ABC transporter domain-containing protein (LOC100787814) in Glycine max

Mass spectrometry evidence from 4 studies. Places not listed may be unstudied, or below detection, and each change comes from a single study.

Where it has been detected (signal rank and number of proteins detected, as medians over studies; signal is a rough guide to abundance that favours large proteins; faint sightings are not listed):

  radicle | rank 990 of 3100 (1 study)
  root | rank 2800 of 5500 (1 study)
  alternative protein food | rank 2900 of 4300 (1 study)
  leaf | rank 3900 of 7200 (1 study)